== Effect of a 3-hour 45 °C heat shock on the proteome of wild-type Mycobacterium smegmatis (rows 1–176 of 704) ==

Wild-type Mycobacterium smegmatis mc²155 was grown in 7H9 broth and either kept at 37 °C or shifted to 45 °C for 3 hours before whole-cell proteomics. In mycobacteria, heat partly unfolds the repressor HspR and releases it from DNA. This allows the Hsp70 chaperone system and other stress proteins to be expressed.

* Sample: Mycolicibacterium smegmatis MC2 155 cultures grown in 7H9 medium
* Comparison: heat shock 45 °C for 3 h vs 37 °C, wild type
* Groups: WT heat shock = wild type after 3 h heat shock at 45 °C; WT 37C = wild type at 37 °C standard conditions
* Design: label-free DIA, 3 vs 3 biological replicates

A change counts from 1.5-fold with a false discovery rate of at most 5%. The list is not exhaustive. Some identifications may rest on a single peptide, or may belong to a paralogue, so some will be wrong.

Of 3903 proteins tested, 306 were higher and 398 lower in “WT heat shock” than in “WT 37C”.

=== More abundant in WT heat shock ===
MSMEG_5611 (Spore protein) [A0R3V7]: 920-fold, 3/3 agree; MSMEG_0424 (Hsp20/alpha crystallin family protein) [A0QPJ9]: 58-fold, 3/3 agree; MSMEG_5641 (Glycosyl transferase, group 1 family protein) [A0R3Y7]: 40-fold, 3/3 agree; MSMEG_5889 (Intersectin-EH binding protein Ibp1) [A0R4M7]: 28-fold, 3/3 agree; MSMEG_5640 (Amylo-alpha-1,6-glucosidase) [A0R3Y6]: 28-fold, 3/3 agree; hpf (Ribosome hibernation promoting factor) [A0QTK6]: 19-fold, 3/3 agree; MSMEG_4361 (DUF1918 domain-containing protein) [A0R0E7]: 12-fold, 3/3 agree; MSMEG_5245 (Universal stress protein family protein) [A0R2V3]: 11-fold, 3/3 agree; MSMEG_3932 (14 kDa antigen) [A0QZ83]: 10-fold, 3/3 agree; MSMEG_6428 (Peptidase) [A0R653]: 9.8-fold, 3/3 agree; MSMEG_5275 (Permease of the major facilitator superfamily protein) [A0R2Y3]: 8.7-fold, 3/3 agree; MSMEG_3950 (Universal stress protein MSMEG_3950/MSMEI_3859) [A0QZA1]: 7.4-fold, 3/3 agree; MSMEG_6919 (Proline-rich 28 kDa antigen) [A0R7H6]: 6.8-fold, 3/3 agree; hybA (Hydrogenase-2, small subunit) [A0QUM6]: 6.8-fold, 3/3 agree; cydB (Cytochrome D ubiquinol oxidase, subunit II) [A0QXA7]: 6-fold, 3/3 agree; MSMEG_2261 (DUF1641 domain-containing protein) [A0QUM5]: 6-fold, 3/3 agree; MSMEG_1966 (SnoaL-like domain-containing protein) [A0QTU3]: 5.6-fold, 3/3 agree; MSMEG_3945 (Universal stress protein family protein) [A0QZ96]: 5.6-fold, 3/3 agree; MSMEG_0416 (Uncharacterized protein) [A0QPJ1]: 5.5-fold, 3/3 agree; cydD (ABC transporter, CydDC cysteine exporter (CydDC-E) family protein, permease/ATP-binding protein CydD) [A0QXA6]: 5.5-fold, 3/3 agree; MSMEG_3952 (Uncharacterized protein) [A0QZA2]: 5.4-fold, 3/3 agree; mimG (Chaperonin-like protein MimG) [A0QTV4]: 5.4-fold, 3/3 agree; MSMEG_0586 (Stas domain, putative) [A0QQ09]: 5.2-fold, 3/3 agree; MSMEG_3233 (Cytochrome D ubiquinol oxidase subunit 1) [A0QXA8]: 5.1-fold, 3/3 agree; MSMEG_5136 (Helix-turn-helix motif) [A0R2J4]: 5-fold, 3/3 agree; MSMEG_5246 (NAD(P)H nitroreductase acg) [A0R2V4]: 5-fold, 3/3 agree; MSMEG_5244 (Two component transcriptional regulatory protein devr) [A0R2V2]: 4.7-fold, 3/3 agree; MSMEG_3955 (Homotrimeric NAD(P)H:flavin mononucleotide oxidoreductase) [A0QZA6]: 4.7-fold, 3/3 agree.
hybC (Hydrogenase-2, large subunit) [A0QUM7]: 4.6-fold, 3/3 agree; MSMEG_3935 (Sigma 54 modulation/S30EA ribosomal protein C-terminal domain-containing protein) [A0QZ86]: 4.5-fold, 3/3 agree; MSMEG_0202 (IS1096, tnpA protein) [A0QNX9]: 4.3-fold, 3/3 agree; MSMEG_2686 (Transmembrane protein) [A0QVT3]: 4.3-fold, 3/3 agree; MSMEG_5774 (tRNA-dihydrouridine synthase) [A0R4B5]: 4.2-fold, 3/3 agree; MSMEG_5733 (Universal stress protein family protein) [A0R478]: 3.8-fold, 3/3 agree; MSMEG_3542 (Uncharacterized protein) [A0QY56]: 3.8-fold, 3/3 agree; MSMEG_1661 (D-alanyl-D-alanine carboxypeptidase) [A0QT00]: 3.7-fold, 3/3 agree; MSMEG_5773 (Fatty acid desaturase) [A0R4B3]: 3.7-fold, 3/3 agree; MSMEG_3198 (Hydrolase, NUDIX family protein) [A0QX74]: 3.6-fold, 3/3 agree; senX3 (Sensor-like histidine kinase SenX3) [A0QR01]: 3.6-fold, 3/3 agree; MSMEG_4336 (DUF3145 domain-containing protein) [A0R0C3]: 3.5-fold, 3/3 agree; MSMEG_3540 (Uncharacterized protein) [A0QY55]: 3.5-fold, 3/3 agree; MSMEG_3940 (Universal stress protein family protein) [A0QZ91]: 3.4-fold, 3/3 agree; MSMEG_6253 (Fur family protein transcriptional regulator) [A0R5N4]: 3.4-fold, 3/3 agree; MSMEG_0537 (DUF5313 domain-containing protein) [A0QPW0]: 3.4-fold, 3/3 agree; MSMEG_3580 (Antigen 85-C) [A0QY95]: 3.3-fold, 3/3 agree; MSMEG_0987 (Transmembrane protein) [A0QR51]: 3.3-fold, 3/3 agree; MSMEG_3748 (Thiamin pyrophosphokinase, catalytic domain protein) [A0QYQ8]: 3.3-fold, 3/3 agree; MSMEG_0195 (Steroid monooxygenase) [A0QNX3]: 3.2-fold, 3/3 agree; MSMEG_2268 (Rieske domain-containing protein) [A0QUN2]: 3.1-fold, 3/3 agree; MSMEG_3933 (diacylglycerol O-acyltransferase) [A0QZ85]: 3.1-fold, 3/3 agree; MSMEG_5468 (Transmembrane protein) [A0R3G8]: 3-fold, 3/3 agree; MSMEG_3942 (Adenylate kinase) [A0QZ93]: 3-fold, 3/3 agree; bfr (Bacterioferritin) [A0QY79]: 2.9-fold, 3/3 agree; MSMEG_0713 (Transcriptional regulator, MerR family protein) [A0QQD1]: 2.9-fold, 3/3 agree; MSMEG_1885 (2Fe-2S iron-sulfur cluster binding domain protein) [A0QTL3]: 2.9-fold, 3/3 agree; MSMEG_4712 (Pyruvate dehydrogenase E1 component, alpha subunit) [A0R1D4]: 2.8-fold, 3/3 agree.
clpB (Chaperone protein ClpB) [A0QQF0]: 2.8-fold, 3/3 agree; MSMEG_6137 (Non-ribosomal peptide synthetase) [A0R5C0]: 2.8-fold, 3/3 agree; MSMEG_3269 (Putative sugar ABC transporter ATP-binding protein) [A0QXE2]: 2.8-fold, 3/3 agree; MSMEG_0538 (Regulatory protein, MarR) [A0QPW1]: 2.8-fold, 3/3 agree; MSMEG_1787 (RsbW protein) [A0QTC0]: 2.8-fold, 3/3 agree; MSMEG_2267 (Tetratricopeptide repeat domain protein) [A0QUN1]: 2.8-fold, 3/3 agree; MSMEG_5878 (Cutinase) [A0R4L6]: 2.8-fold, 3/3 agree; MSMEG_6674 (Transcriptional regulator, LysR family protein) [A0R6U4]: 2.8-fold, 3/3 agree; MSMEG_3570 (Integral membrane bound transporter domain-containing protein) [A0QY85]: 2.8-fold, 3/3 agree; MSMEG_6818 (Dehydrogenase) [A0R785]: 2.8-fold, 3/3 agree; MSMEG_4767 (Major facilitator superfamily protein permease) [A0R1I5]: 2.8-fold, 3/3 agree; mscL (Large-conductance mechanosensitive channel) [A0R3I2]: 2.7-fold, 3/3 agree; ftsW (Cell division protein FtsW) [A0R017]: 2.7-fold, 3/3 agree; MSMEG_5663 (Sensor-type histidine kinase PrrB) [A0R408]: 2.7-fold, 3/3 agree; MSMEG_2264 (Peptidase M52, hydrogen uptake protein) [A0QUM8]: 2.7-fold, 3/3 agree; MSMEG_1204 (3-oxoacyl-[acyl-carrier-protein] synthase 2) [A0QRQ7]: 2.6-fold, 3/3 agree; MSMEG_3164 (HTH cro/C1-type domain-containing protein) [A0QX41]: 2.6-fold, 3/3 agree; MSMEG_6291 (D-amino-acid dehydrogenase) [A0R5S1]: 2.6-fold, 3/3 agree; MSMEG_3376 (Beta-lactamase) [A0QXP4]: 2.6-fold, 3/3 agree; MSMEG_4469 (Cobalt transport protein) [A0R0Q4]: 2.6-fold, 3/3 agree; MSMEG_3062 (Membrane protein (DUF2207)) [A0QWU0]: 2.6-fold, 3/3 agree; bfrB (Ferritin BfrB) [A0R647]: 2.6-fold, 3/3 agree; MSMEG_3039 (Monooxygenase) [A0QWR7]: 2.5-fold, 3/3 agree; MSMEG_6630 (Uncharacterized protein MSMEG_6630) [A0R6Q0]: 2.5-fold, 3/3 agree; MSMEG_4311 (SURF1-like protein) [A0R099]: 2.5-fold, 3/3 agree; MSMEG_5375 (GntR-family protein transcriptional regulator) [A0R380]: 2.5-fold, 3/3 agree; MSMEG_5004 (DNA repair exonuclease) [A0R267]: 2.5-fold, 3/3 agree.

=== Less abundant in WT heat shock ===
MSMEG_6880 (Hydrophobic amino acid ABC transporter, putative) [A0R7E4]: 35000-fold, 2/2 agree; MSMEG_1458 (Tena/thi-4 family protein) [A0QSF2]: 34000-fold, 2/2 agree; MSMEG_0019 (Amino acid adenylation) [A0QNF1]: 33000-fold, 2/2 agree; ectB (Diaminobutyrate--2-oxoglutarate transaminase) [A0QZ52]: 57-fold, 3/3 agree; MSMEG_0559 (Conserved domain protein) [A0QPY2]: 30-fold, 3/3 agree; MSMEG_4145 (Cupin 2 protein) [A0QZT7]: 22-fold, 3/3 agree; MSMEG_3302 (Short-chain dehydrogenase/reductase SDR) [A0QXH4]: 21-fold, 3/3 agree; pks5 (Mycocerosic acid synthase-like polyketide synthase) [A0R1E8]: 21-fold, 3/3 agree; ectC (L-ectoine synthase) [A0QZ51]: 18-fold, 2/2 agree; MSMEG_5279 (Rhodanese domain-containing protein) [A0R2Y7]: 15-fold, 2/2 agree; MSMEG_5523 (Peptidase) [A0R3M2]: 14-fold, 3/3 agree; MSMEG_3636 (Ferric iron-binding periplasmic protein of ABC transporter) [A0QYF1]: 14-fold, 3/3 agree; MSMEG_6064 (Lipoprotein) [A0R548]: 14-fold, 3/3 agree; MSMEG_0139 (Mce-family protein mce1f) [A0QNR7]: 13-fold, 2/2 agree; MSMEG_3297 (Transcriptional regulator, CadC) [A0QXH0]: 12-fold, 2/2 agree; MSMEG_1547 (Glycerol dehydratase large subunit) [A0QSP1]: 11-fold, 3/3 agree; MSMEG_6632 (Beta subunit of malonate decarboxylase) [A0R6Q3]: 11-fold, 2/2 agree; MSMEG_1548 (Propanediol utilization: dehydratase, medium subunit) [A0QSP2]: 11-fold, 3/3 agree; MSMEG_3357 (Metal-dependent phosphohydrolase, HD subdomain) [A0QXM6]: 11-fold, 2/2 agree; MSMEG_3629 (Ferric iron reductase FhuF-like transporter) [A0QYE4]: 10-fold, 3/3 agree; xth (Exodeoxyribonuclease III) [A0QSZ5]: 9.7-fold, 3/3 agree; MSMEG_3336 (Hydrolase) [A0QXK5]: 9.5-fold, 3/3 agree; katG1 (Catalase-peroxidase 1) [A0R609]: 9.5-fold, 3/3 agree; prfC (Peptide chain release factor 3) [A0QS18]: 9.2-fold, 3/3 agree; MSMEG_4166 (Acyl-CoA dehydrogenase) [A0QZV8]: 9.1-fold, 2/2 agree; MSMEG_5752 (Knr4/Smi1-like domain-containing protein) [A0R498]: 8.6-fold, 3/3 agree; MSMEG_4087 (Major facilitator superfamily protein) [A0QZN1]: 8.4-fold, 3/3 agree; MSMEG_3592 (Secreted protein) [A0QYA7]: 8.2-fold, 3/3 agree; MSMEG_4007 (Oxidoreductase, 2OG-Fe(II) oxygenase family protein) [A0QZF5]: 7.9-fold, 3/3 agree; MSMEG_3426 (Short chain dehydrogenase) [A0QXU2]: 7.7-fold, 3/3 agree.
MSMEG_1153 (FAD dependent oxidoreductase) [A0QRK9]: 7.7-fold, 3/3 agree; MSMEG_2095 (Serine esterase, cutinase family protein) [A0QU66]: 7.1-fold, 3/3 agree; MSMEG_1448 (Integral membrane transporter) [A0QSE3]: 7-fold, 3/3 agree; MSMEG_0321 (Transcriptional regulator) [A0QP97]: 6.9-fold, 3/3 agree; ssuD (Nitrilotriacetate monooxygenase component A) [A0QZN0]: 6.8-fold, 3/3 agree; MSMEG_4392 (Organophopsphate acid anhydrase) [A0R0H9]: 6.6-fold, 3/3 agree; MSMEG_4391 (Acyl-CoA dehydrogenase-family protein) [A0R0H7]: 6.5-fold, 3/3 agree; MSMEG_1221 (Rifampin ADP-ribosyl transferase) [A0QRS5]: 6.4-fold, 3/3 agree; MSMEG_6748 (ATPase component of ABC transporters with duplicated ATPase domains) [A0R718]: 6.4-fold, 3/3 agree; MSMEG_0333 (Carboxyl transferase domain protein) [A0QPA8]: 6.4-fold, 3/3 agree; MSMEG_4610 (IgiC, putative) [A0R139]: 6.3-fold, 3/3 agree; MSMEG_3093 (Putative sugar kinase protein) [A0QWX0]: 6.3-fold, 3/3 agree; MSMEG_1888 (Putative S-adenosyl-L-methionine-dependent methyltransferase MSMEG_1888/MSMEI_1848) [A0QTL6]: 6.1-fold, 3/3 agree; MSMEG_5302 (Aerobic C4-dicarboxylate transport protein) [A0R310]: 6-fold, 3/3 agree; MSMEG_2044 (Integral membrane transport protein) [A0QU17]: 5.9-fold, 3/3 agree; MSMEG_1350 (Cyclopropane-fatty-acyl-phospholipid synthase 1) [A0QS49]: 5.8-fold, 3/3 agree; MSMEG_2881 (Aldehyde dehydrogenase) [A0QWB3]: 5.7-fold, 3/3 agree; MSMEG_2481 (DUF3500 domain-containing protein) [A0QV82]: 5.6-fold, 3/3 agree; MSMEG_4515 (Putative non-ribosomal peptide synthetase) [A0R0U9]: 5.6-fold, 3/3 agree; MSMEG_3921 (Uncharacterized protein) [A0QZ73]: 5.4-fold, 3/3 agree; MSMEG_3668 (Acyl-CoA dehydrogenase) [A0QYI3]: 5.4-fold, 3/3 agree; MSMEG_4739 (Methyltransferase) [A0R1G0]: 5.3-fold, 3/3 agree; MSMEG_5374 (Glutamate--ammonia ligase) [A0R379]: 5.3-fold, 3/3 agree; MSMEG_5221 (GCN5-related N-acetyltransferase) [A0R2S9]: 5.2-fold, 3/3 agree; MSMEG_3538 (Cyclopropane-fatty-acyl-phospholipid synthase 1) [A0QY53]: 5.2-fold, 3/3 agree; MSMEG_1049 (Methyltransferase, UbiE/COQ5 family protein) [A0QRA8]: 5.2-fold, 3/3 agree; bioF (8-amino-7-oxononanoate synthase) [A0QX65]: 5.2-fold, 3/3 agree; MSMEG_2592 (Alpha/beta hydrolase) [A0QVJ1]: 5.1-fold, 3/3 agree; MSMEG_4085 (Nitrilotriacetate monooxygenase component A) [A0QZM9]: 5.1-fold, 3/3 agree; MSMEG_4524 (Anthranilate synthase component I) [A0R0V8]: 5.1-fold, 3/3 agree.
MSMEG_2799 (Phospho-2-dehydro-3-deoxyheptonate aldolase) [A0QW41]: 4.6-fold, 3/3 agree; MSMEG_1707 (Phosphatase YfbT) [A0QT45]: 4.6-fold, 3/3 agree; MSMEG_2589 (DUF2000 domain-containing protein) [A0QVI8]: 4.5-fold, 3/3 agree; MSMEG_4163 (3-oxoacyl-[acyl-carrier-protein] reductase) [A0QZV5]: 4.5-fold, 3/3 agree; MSMEG_5969 (Spore protein YkvP/CgeB glycosyl transferase-like domain-containing protein) [A0R4V7]: 4.5-fold, 3/3 agree; hmgA (Homogentisate 1,2-dioxygenase) [A0QU48]: 4.4-fold, 3/3 agree; MSMEG_2655 (LppU protein) [A0QVQ4]: 4.3-fold, 2/2 agree; MSMEG_1893 (UbiE/COQ5 methyltransferase) [A0QTM1]: 4.3-fold, 3/3 agree; MSMEG_4856 (Cytochrome P450) [A0R1S4]: 4.3-fold, 3/3 agree; MSMEG_5775 (LytR/CpsA/Psr family protein) [A0R4B6]: 4.3-fold, 3/3 agree; MSMEG_3994 (Short chain dehydrogenase) [A0QZE2]: 4.3-fold, 3/3 agree; MSMEG_2100 (Peptidase family protein M20/M25/M40) [A0QU71]: 4.2-fold, 3/3 agree; eccB3 (ESX-3 secretion system ATPase EccB3) [A0QQ39]: 4.2-fold, 2/2 agree; MSMEG_6644 (Malyl-CoA lyase) [A0R6R4]: 4.1-fold, 3/3 agree; MSMEG_4034 (NAD dependent epimerase/dehydratase family protein) [A0QZI2]: 4.1-fold, 3/3 agree; MSMEG_0291 (Dioxygenase, TauD/TfdA family protein) [A0QP68]: 4-fold, 3/3 agree; MSMEG_4088 (Transposase) [A0QZN2]: 4-fold, 3/3 agree; MSMEG_1194 (Uncharacterized protein) [A0QRP8]: 4-fold, 3/3 agree; MSMEG_4735 (Glycosyltransferase family 2 protein) [A0R1F6]: 4-fold, 3/3 agree; MSMEG_6267 (Thiocyanate hydrolase gamma subunit) [A0R5P8]: 4-fold, 3/3 agree; MSMEG_3411 (MOSC domain protein) [A0QXS8]: 4-fold, 3/3 agree; MSMEG_3483 (Mosc domain protein) [A0QXZ9]: 4-fold, 3/3 agree; MSMEG_2471 (Pyruvate dehydrogenase E1 component) [A0QV73]: 3.9-fold, 3/3 agree.

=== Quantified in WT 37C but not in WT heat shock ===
MSMEG_2005 (Sugar phosphate isomerase/epimerase) [A0QTY1]: 3/3 replicates; MSMEG_1683 (Cytosine/purine/uracil/thiamine/allantoin permease family protein) [A0QT21]: 3/3 replicates; esxG (ESAT-6-like protein EsxG) [A0QQ43]: 3/3 replicates; MSMEG_2955 (SnoaL-like domain-containing protein) [A0QWI6]: 3/3 replicates; MSMEG_3300 (Oxidoreductase, Gfo/Idh/MocA family protein) [A0QXH2]: 3/3 replicates; MSMEG_5748 (Uncharacterized protein) [A0R493]: 3/3 replicates; MSMEG_3387 (Aldehyde dehydrogenase (NAD) family protein) [A0QXQ5]: 3/3 replicates; MSMEG_0353 (Uncharacterized protein) [A0QPC8]: 3/3 replicates; MSMEG_4065 (Feruloyl-CoA synthetase) [A0QZL2]: 3/3 replicates; MSMEG_2478 (Fumarylacetoacetate hydrolase family protein) [A0QV79]: 3/3 replicates.

Proteins that rise include an Hsp20/alpha-crystallin chaperone, several universal stress proteins and the DosR-type response regulator with its known targets, such as the Acg nitroreductase and a 14 kDa antigen. Cytochrome bd oxidase subunits and hydrogenase-2 also rise, all typical of an energy-limiting stress response. Ectoine synthesis enzymes (EctB, EctC) fall, and the extreme folds of tens of thousands of times mark proteins that drop to near the detection limit, not precise ratios.